# RNA helicase NPH-II (OPG084) in Vaccinia virus

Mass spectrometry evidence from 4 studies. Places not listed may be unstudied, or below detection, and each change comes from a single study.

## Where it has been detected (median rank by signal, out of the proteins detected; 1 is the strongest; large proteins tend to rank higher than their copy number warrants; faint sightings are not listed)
* HFFF-TERT fibroblasts (Homo sapiens with Vaccinia virus) [#2000 of 6500 (2 studies, 1000 to 2900)]
* liver [#1900 of 3400 (1 study)]
* THP-1 macrophages (Homo sapiens with Vaccinia virus) [#4500 of 7200 (1 study)]

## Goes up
* vaccinia virus 4 h vs 18 h mock [human HFFF-TERT fibroblasts]: 2.4× (n=3)
* vaccinia virus 6 h vs 18 h mock [human HFFF-TERT fibroblasts]: 5.1× (n=3)
* vaccinia virus 8 h vs 18 h mock [human HFFF-TERT fibroblasts]: 11× (n=3)
* vaccinia virus 12 h vs 18 h mock [human HFFF-TERT fibroblasts]: 26× (n=3); this study has 2 more such comparisons
* MVA infection (2 h) vs mock-infected [human HFFF-TERT telomerase-immortalised foreskin fibroblasts]: 15× (n=2)
* MVA infection (4 h) vs mock-infected [human HFFF-TERT telomerase-immortalised foreskin fibroblasts]: 21× (n=2)
* MVA infection (8 h) vs mock-infected [human HFFF-TERT telomerase-immortalised foreskin fibroblasts]: 24× (n=2)
* MVA infection (12 h) vs mock-infected [human HFFF-TERT telomerase-immortalised foreskin fibroblasts]: 28× (n=2); this study has 3 more such comparisons
* vvDD-IL15 vaccinia virus infection vs mock [human PANC-1 pancreatic carcinoma cells]: 5× (n=4)
* vvDD-IL2 vaccinia virus infection vs mock [human PANC-1 pancreatic carcinoma cells]: 4.1× (n=4)
* MVA infection (4 h) vs mock-infected (4 h) [PMA-differentiated human THP-1 macrophages]: 180× (n=2)
* MVA infection (12 h) vs mock-infected (12 h) [PMA-differentiated human THP-1 macrophages]: 900× (n=2)
* MVA infection with cytosine arabinoside (12 h) vs mock-infected (12 h) [PMA-differentiated human THP-1 macrophages]: 590× (n=2)
* heat-inactivated MVA (12 h) vs mock-infected (12 h) [PMA-differentiated human THP-1 macrophages]: 170× (n=2)

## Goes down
* MG132 (from 2 h after infection) vs no MG132, in vaccinia virus infection at 12 h [human HFFF-TERT fibroblasts]: 2.5× (n=3)